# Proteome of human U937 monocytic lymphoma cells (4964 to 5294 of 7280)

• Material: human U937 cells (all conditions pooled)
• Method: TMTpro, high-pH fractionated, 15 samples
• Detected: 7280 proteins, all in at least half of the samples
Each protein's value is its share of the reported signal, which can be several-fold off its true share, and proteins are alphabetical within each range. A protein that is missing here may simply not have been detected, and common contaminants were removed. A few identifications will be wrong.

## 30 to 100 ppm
• CCNL1 (Cyclin-L1)
• FAR2 (Fatty acyl-CoA reductase 2)
• IRF8 (Interferon regulatory factor 8)
• MGAT5 (Alpha-1,6-mannosylglycoprotein 6-beta-N-acetylglucosaminyltransferase A)
• MIER1 (Mesoderm induction early response protein 1)
• NCOA2 (Nuclear receptor coactivator 2)
• PYCR2 (Pyrroline-5-carboxylate reductase 2)
• SDHC (Succinate dehydrogenase cytochrome b560 subunit, mitochondrial)
• SNRPE (Small nuclear ribonucleoprotein E)
• STX10 (Syntaxin-10)
• TIMM17B (Mitochondrial import inner membrane translocase subunit Tim17-B)

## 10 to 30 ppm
• ABCC5 (ATP-binding cassette sub-family C member 5)
• ACAD10 (Acyl-CoA dehydrogenase family member 10)
• ACTR5 (Actin-related protein 5)
• AGAP2 (Arf-GAP with GTPase, ANK repeat and PH domain-containing protein 2)
• ALG13 (UDP-N-acetylglucosamine transferase subunit ALG13)
• ALKBH1 (Nucleic acid dioxygenase ALKBH1)
• ANKRD10 (Ankyrin repeat domain-containing protein 10)
• AP1G2 (AP-1 complex subunit gamma-like 2)
• APOE (Apolipoprotein E)
• ARMCX3 (Armadillo repeat-containing X-linked protein 3)
• ASRGL1 (Isoaspartyl peptidase/L-asparaginase)
• ATP11A (Phospholipid-transporting ATPase IH)
• ATP23 (Mitochondrial inner membrane protease ATP23 homolog)
• ATP5MF (ATP synthase F(0) complex subunit f, mitochondrial)
• ATP5MJ (ATP synthase F(0) complex subunit j, mitochondrial)
• ATRAID (All-trans retinoic acid-induced differentiation factor)
• BAD (Bcl2-associated agonist of cell death)
• BAG4 (BAG family molecular chaperone regulator 4)
• BAIAP2 (BAR/IMD domain-containing adapter protein 2)
• BARD1 (BRCA1-associated RING domain protein 1)
• BCL7A (B-cell CLL/lymphoma 7 protein family member A)
• BICD1 (Protein bicaudal D homolog 1)
• BIRC2 (Baculoviral IAP repeat-containing protein 2)
• BLTP2 (Bridge-like lipid transfer protein family member 2)
• BRAF (Serine/threonine-protein kinase B-raf)
• BRI3BP (BRI3-binding protein)
• BSDC1 (BSD domain-containing protein 1)
• C18orf32 (UPF0729 protein C18orf32)
• C1GALT1C1 (C1GALT1-specific chaperone 1)
• C7orf25 (UPF0415 protein C7orf25)
• CAAP1 (Caspase activity and apoptosis inhibitor 1)
• CAMK2D (Calcium/calmodulin-dependent protein kinase type II subunit delta)
• CAMKK2 (Calcium/calmodulin-dependent protein kinase kinase 2)
• CAMSAP1 (Calmodulin-regulated spectrin-associated protein 1)
• CAPN15 (Calpain-15)
• CARD9 (Caspase recruitment domain-containing protein 9)
• CASP2 (Caspase-2)
• CBFA2T3 (Protein CBFA2T3)
• CCDC32 (Coiled-coil domain-containing protein 32)
• CCDC85C (Coiled-coil domain-containing protein 85C)
• CCNL2 (Cyclin-L2)
• CDC25C (M-phase inducer phosphatase 3)
• CDC42EP4 (Cdc42 effector protein 4)
• CEBPG (CCAAT/enhancer-binding protein gamma)
• CENPM (Centromere protein M)
• CEP76 (Centrosomal protein of 76 kDa)
• CERS5 (Ceramide synthase 5)
• CHCHD6 (MICOS complex subunit MIC25)
• CHCHD7 (Coiled-coil-helix-coiled-coil-helix domain-containing protein 7)
• CHD9 (Chromodomain-helicase-DNA-binding protein 9)
• CHM (Rab proteins geranylgeranyltransferase component A 1)
• CLN5 (Bis(monoacylglycero)phosphate synthase CLN5)
• CNOT4 (CCR4-NOT transcription complex subunit 4)
• CNOT7 (CCR4-NOT transcription complex subunit 7)
• CNTLN (Centlein)
• COA4 (Cytochrome c oxidase assembly factor 4 homolog, mitochondrial)
• COMMD3 (COMM domain-containing protein 3)
• COX20 (Cytochrome c oxidase assembly protein COX20, mitochondrial)
• CTU1 (Cytoplasmic tRNA 2-thiolation protein 1)
• CYTH2 (Cytohesin-2)
• DAB2 (Disabled homolog 2)
• DAPK3 (Death-associated protein kinase 3)
• DCAF5 (DDB1- and CUL4-associated factor 5)
• DDA1 (DET1- and DDB1-associated protein 1)
• DDRGK1 (DDRGK domain-containing protein 1)
• DDX11 (ATP-dependent DNA helicase DDX11)
• DHRS1 (Dehydrogenase/reductase SDR family member 1)
• DHRS7B (Dehydrogenase/reductase SDR family member 7B)
• DHX34 (Probable ATP-dependent RNA helicase DHX34)
• DHX35 (Probable ATP-dependent RNA helicase DHX35)
• DOK3 (Docking protein 3)
• DOT1L (Histone-lysine N-methyltransferase, H3 lysine-79 specific)
• DTNBP1 (Dysbindin)
• DUSP23 (Dual specificity protein phosphatase 23)
• DYNC2H1 (Cytoplasmic dynein 2 heavy chain 1)
• EBAG9 (Receptor-binding cancer antigen expressed on SiSo cells)
• ECE1 (Endothelin-converting enzyme 1)
• EEIG2 (EEIG family member 2)
• EFNB1 (Ephrin-B1)
• EFR3A (Protein EFR3 homolog A)
• ELOVL5 (Very long chain fatty acid elongase 5)
• EPG5 (Ectopic P granules protein 5 homolog)
• ERF (ETS domain-containing transcription factor ERF)
• FAHD1 (Oxaloacetate tautomerase FAHD1, mitochondrial)
• FANCE (Fanconi anemia group E protein)
• FAR1 (Fatty acyl-CoA reductase 1)
• FARS2 (Phenylalanine--tRNA ligase, mitochondrial)
• FBXO4 (F-box only protein 4)
• FIRRM (FIGNL1-interacting regulator of recombination and mitosis)
• FKBP7 (Peptidyl-prolyl cis-trans isomerase FKBP7)
• FMC1 (Protein FMC1 homolog)
• FOXO3 (Forkhead box protein O3)
• GABPB1 (GA-binding protein subunit beta-1)
• GBA1 (Lysosomal acid glucosylceramidase)
• GCC2 (GRIP and coiled-coil domain-containing protein 2)
• GDE1 (Glycerophosphodiester phosphodiesterase 1)
• GEMIN2 (Gem-associated protein 2)
• GINS4 (DNA replication complex GINS protein SLD5)
• GMEB2 (Glucocorticoid modulatory element-binding protein 2)
• GNB4 (Guanine nucleotide-binding protein subunit beta-4)
• GNPDA2 (Glucosamine-6-phosphate deaminase 2)
• GOLGA7 (Golgin subfamily A member 7)
• GPN3 (GPN-loop GTPase 3)
• GTF2A1 (Transcription initiation factor IIA subunit 1)
• GTF2H4 (General transcription factor IIH subunit 4)
• HASPIN (Serine/threonine-protein kinase haspin)
• HDAC5 (Histone deacetylase 5)
• HMBOX1 (Homeobox-containing protein 1)
• HOXA13 (Homeobox protein Hox-A13)
• HPS5 (BLOC-2 complex member HPS5)
• IAH1 (Isoamyl acetate-hydrolyzing esterase 1 homolog)
• IDUA (Alpha-L-iduronidase)
• IKZF5 (Zinc finger protein Pegasus)
• ING1 (Inhibitor of growth protein 1)
• INPP4B (Inositol polyphosphate 4-phosphatase type II)
• INPP5F (Phosphatidylinositide phosphatase SAC2)
• ITM2B (Integral membrane protein 2B)
• JADE3 (Protein Jade-3)
• KANK1 (KN motif and ankyrin repeat domain-containing protein 1)
• KANSL1 (KAT8 regulatory NSL complex subunit 1)
• KCTD10 (BTB/POZ domain-containing adapter for CUL3-mediated RhoA degradation protein 3)
• KDM4C (Lysine-specific demethylase 4C)
• KDM6A (Lysine-specific demethylase 6A)
• KDSR (3-ketodihydrosphingosine reductase)
• KIAA0319L (Dyslexia-associated protein KIAA0319-like protein)
• KIF3A (Kinesin-like protein KIF3A)
• KLHL11 (Kelch-like protein 11)
• KLHL18 (Kelch-like protein 18)
• KMT2C (Histone-lysine N-methyltransferase 2C)
• KYAT1 (Kynurenine--oxoglutarate transaminase 1)
• LAPTM5 (Lysosomal-associated transmembrane protein 5)
• LENG1 (Leukocyte receptor cluster member 1)
• LIMK2 (LIM domain kinase 2)
• LMF2 (Lipase maturation factor 2)
• LMO4 (LIM domain transcription factor LMO4)
• LRCH1 (Leucine-rich repeat and calponin homology domain-containing protein 1)
• LRRC1 (Leucine-rich repeat-containing protein 1)
• LSM1 (U6 snRNA-associated Sm-like protein LSm1)
• MAGED1 (Melanoma-associated antigen D1)
• MASTL (Serine/threonine-protein kinase greatwall)
• MBTD1 (MBT domain-containing protein 1)
• MDP1 (Magnesium-dependent phosphatase 1)
• MED10 (Mediator of RNA polymerase II transcription subunit 10)
• MFF (Mitochondrial fission factor)
• MFN1 (Mitofusin-1)
• MGST3 (Glutathione S-transferase 3, mitochondrial)
• MKNK1 (MAP kinase-interacting serine/threonine-protein kinase 1)
• MPP2 (MAGUK p55 subfamily member 2)
• MPRIP (Myosin phosphatase Rho-interacting protein)
• MPV17 (Mitochondrial inner membrane protein Mpv17)
• MPV17L2 (Mpv17-like protein 2)
• MRPL10 (Large ribosomal subunit protein uL10m)
• MRPL20 (Large ribosomal subunit protein bL20m)
• MRPL52 (Large ribosomal subunit protein mL52)
• MRTFA (Myocardin-related transcription factor A)
• MSL1 (Male-specific lethal 1 homolog)
• MSL2 (E3 ubiquitin-protein ligase MSL2)
• MT-ND1 (NADH-ubiquinone oxidoreductase chain 1)
• MTCL2 (Microtubule cross-linking factor 2)
• MTFMT (Methionyl-tRNA formyltransferase, mitochondrial)
• MTHFS (5-formyltetrahydrofolate cyclo-ligase)
• MTIF3 (Translation initiation factor IF-3, mitochondrial)
• MTMR3 (Phosphatidylinositol-3,5-bisphosphate 3-phosphatase MTMR3)
• MTO1 (5-taurinomethyluridine-[tRNA] synthase subunit MTO1, mitochondrial)
• MYBL2 (Myb-related protein B)
• MYH16 (Putative uncharacterized protein MYH16)
• MYO19 (Unconventional myosin-XIX)
• NACA2 (Nascent polypeptide-associated complex subunit alpha-2)
• NANP (N-acylneuraminate-9-phosphatase)
• NARF (Nuclear prelamin A recognition factor)
• NDUFA11 (NADH dehydrogenase [ubiquinone] 1 alpha subcomplex subunit 11)
• NDUFA6 (NADH dehydrogenase [ubiquinone] 1 alpha subcomplex subunit 6)
• NDUFV3 (NADH dehydrogenase [ubiquinone] flavoprotein 3, mitochondrial)
• NECAP1 (Adaptin ear-binding coat-associated protein 1)
• NEK7 (Serine/threonine-protein kinase Nek7)
• NEMP1 (Nuclear envelope integral membrane protein 1)
• NFX1 (Transcriptional repressor NF-X1)
• NHEJ1 (Non-homologous end-joining factor 1)
• NKIRAS2 (NF-kappa-B inhibitor-interacting Ras-like protein 2)
• NME6 (Nucleoside diphosphate kinase 6)
• NME7 (Nucleoside diphosphate kinase homolog 7)
• NUDT15 (Nucleotide triphosphate diphosphatase NUDT15)
• ODR4 (Protein odr-4 homolog)
• OSBPL1A (Oxysterol-binding protein-related protein 1)
• OVCA2 (Esterase OVCA2)
• PARP4 (Protein mono-ADP-ribosyltransferase PARP4)
• PARP9 (Protein mono-ADP-ribosyltransferase PARP9)
• PCBD2 (Pterin-4-alpha-carbinolamine dehydratase 2)
• PDSS2 (All trans-polyprenyl-diphosphate synthase PDSS2)
• PHF2 (Lysine-specific demethylase PHF2)
• PIAS4 (E3 SUMO-protein ligase PIAS4)
• PIP4P2 (Type 2 phosphatidylinositol 4,5-bisphosphate 4-phosphatase)
• PLAUR (Urokinase plasminogen activator surface receptor)
• PLCL2 (Inactive phospholipase C-like protein 2)
• PMM1 (Phosphomannomutase 1)
• POLR2K (DNA-directed RNA polymerases I, II, and III subunit RPABC4)
• POMP (Proteasome maturation protein)
• POT1 (Protection of telomeres protein 1)
• PRDM10 (PR domain zinc finger protein 10)
• PTBP3 (Polypyrimidine tract-binding protein 3)
• PTDSS2 (Phosphatidylserine synthase 2)
• PTPN9 (Tyrosine-protein phosphatase non-receptor type 9)
• PTTG1 (Securin)
• PWWP2A (PWWP domain-containing protein 2A)
• PXMP2 (Peroxisomal membrane protein 2)
• RAB12 (Ras-related protein Rab-12)
• RAB28 (Ras-related protein Rab-28)
• RAB3C (Ras-related protein Rab-3C)
• RAB4A (Ras-related protein Rab-4A)
• RAB4B (Ras-related protein Rab-4B)
• RBL1 (Retinoblastoma-like protein 1)
• RBM4 (RNA-binding protein 4)
• RCC1L (RCC1-like G exchanging factor-like protein)
• REEP4 (Receptor expression-enhancing protein 4)
• RELL1 (RELT-like protein 1)
• RIC1 (Guanine nucleotide exchange factor subunit RIC1)
• RNF138 (E3 ubiquitin-protein ligase RNF138)
• RNF167 (E3 ubiquitin-protein ligase RNF167)
• RNF168 (E3 ubiquitin-protein ligase RNF168)
• RNF31 (E3 ubiquitin-protein ligase RNF31)
• RPL26L1 (Ribosomal protein uL24-like)
• RPUSD3 (Mitochondrial mRNA pseudouridine synthase RPUSD3)
• RRAGC (Ras-related GTP-binding protein C)
• RSPRY1 (RING finger and SPRY domain-containing protein 1)
• RTN3 (Reticulon-3)
• S100A10 (Protein S100-A10)
• SAR1B (Small COPII coat GTPase SAR1B)
• SBF1 (Myotubularin-related protein 5)
• SCFD2 (Sec1 family domain-containing protein 2)
• SDHAF4 (Succinate dehydrogenase assembly factor 4, mitochondrial)
• SDR39U1 (Epimerase family protein SDR39U1)
• SEC11C (Signal peptidase complex catalytic subunit SEC11C)
• SEC61A2 (Protein transport protein Sec61 subunit alpha isoform 2)
• SECISBP2 (Selenocysteine insertion sequence-binding protein 2)
• SETD7 (Histone-lysine N-methyltransferase SETD7)
• SFXN5 (Sideroflexin-5)
• SH3PXD2A (SH3 and PX domain-containing protein 2A)
• SIGLEC7 (Sialic acid-binding Ig-like lectin 7)
• SLC15A4 (Solute carrier family 15 member 4)
• SLC1A3 (Excitatory amino acid transporter 1)
• SLC25A32 (Solute carrier family 25 member 32)
• SLC26A6 (Solute carrier family 26 member 6)
• SLC27A2 (Long-chain fatty acid transport protein 2)
• SLC27A3 (Long-chain fatty acid transport protein 3)
• SLC30A1 (Proton-coupled zinc antiporter SLC30A1)
• SLC30A5 (Proton-coupled zinc antiporter SLC30A5)
• SLC30A7 (Zinc transporter 7)
• SLC38A10 (Solute carrier family 38 member 10)
• SLC39A11 (Zinc transporter ZIP11)
• SMCR8 (Guanine nucleotide exchange protein SMCR8)
• SNRPF (Small nuclear ribonucleoprotein F)
• SOAT1 (Sterol O-acyltransferase 1)
• SP2 (Transcription factor Sp2)
• SP4 (Transcription factor Sp4)
• SPRYD7 (SPRY domain-containing protein 7)
• STARD7 (StAR-related lipid transfer protein 7, mitochondrial)
• SUMO4 (Small ubiquitin-related modifier 4)
• SUPT4H1 (Transcription elongation factor SPT4)
• SYTL1 (Synaptotagmin-like protein 1)
• TAF1 (Transcription initiation factor TFIID subunit 1)
• TAF12 (Transcription initiation factor TFIID subunit 12)
• TANK (TRAF family member-associated NF-kappa-B activator)
• TBC1D22B (TBC1 domain family member 22B)
• TENT4B (Terminal nucleotidyltransferase 4B)
• TEX30 (Testis-expressed protein 30)
• TGFBR1 (TGF-beta receptor type-1)
• TLE5 (TLE family member 5)
• TLK2 (Serine/threonine-protein kinase tousled-like 2)
• TMC8 (Transmembrane channel-like protein 8)
• TMED3 (Transmembrane emp24 domain-containing protein 3)
• TMEM147 (BOS complex subunit TMEM147)
• TMEM167B (Protein kish-B)
• TMEM9 (Proton-transporting V-type ATPase complex assembly regulator TMEM9)
• TMEM97 (Sigma intracellular receptor 2)
• TMOD1 (Tropomodulin-1)
• TMT1B (Thiol S-methyltransferase TMT1B)
• TNRC6A (Trinucleotide repeat-containing gene 6A protein)
• TOMM7 (Mitochondrial import receptor subunit TOM7 homolog)
• TOR3A (Torsin-3A)
• TPK1 (Thiamine pyrophosphokinase 1)
• TPM2 (Tropomyosin beta chain)
• TRANK1 (TPR and ankyrin repeat-containing protein 1)
• TREX1 (Three-prime repair exonuclease 1)
• TRIM11 (E3 ubiquitin-protein ligase TRIM11)
• TRIM13 (E3 ubiquitin-protein ligase TRIM13)
• TRIM5 (Tripartite motif-containing protein 5)
• TRIM58 (E3 ubiquitin-protein ligase TRIM58)
• TRIT1 (tRNA dimethylallyltransferase)
• TRMT61B (tRNA (adenine(58)-N(1))-methyltransferase, mitochondrial)
• TRNAU1AP (tRNA selenocysteine 1-associated protein 1)
• TSC2 (Tuberin)
• TSC22D1 (TSC22 domain family protein 1)
• TSEN54 (tRNA-splicing endonuclease subunit Sen54)
• TTC33 (Tetratricopeptide repeat protein 33)
• TTC5 (Tetratricopeptide repeat protein 5)
• TTN (Titin)
• TUBGCP4 (Gamma-tubulin complex component 4)
• TUT1 (Speckle targeted PIP5K1A-regulated poly(A) polymerase)
• TWNK (Twinkle mtDNA helicase)
• TYW1 (S-adenosyl-L-methionine-dependent tRNA 4-demethylwyosine synthase TYW1)
• UBE2F (NEDD8-conjugating enzyme UBE2F)
• UQCR10 (Cytochrome b-c1 complex subunit 9)
• USF1 (Upstream stimulatory factor 1)
• USP33 (Ubiquitin carboxyl-terminal hydrolase 33)
• VLDLR (Very low-density lipoprotein receptor)
• VMA22 (Vacuolar ATPase assembly protein VMA22)
• VPS13D (Intermembrane lipid transfer protein VPS13D)
• VPS28 (Vacuolar protein sorting-associated protein 28 homolog)
• WWC3 (Protein WWC3)
• YIPF3 (Protein YIPF3)
• ZBTB14 (Zinc finger and BTB domain-containing protein 14)
• ZBTB7B (Zinc finger and BTB domain-containing protein 7B)
• ZDHHC3 (Palmitoyltransferase ZDHHC3)
• ZHX1 (Zinc fingers and homeoboxes protein 1)
• ZNF143 (Zinc finger protein 143)
• ZNF324 (Zinc finger protein 324A)
• ZNF579 (Zinc finger protein 579)
• ZNF668 (Zinc finger protein 668)
• ZNG1B (Zinc-regulated GTPase metalloprotein activator 1B)
• ZZZ3 (ZZ-type zinc finger-containing protein 3)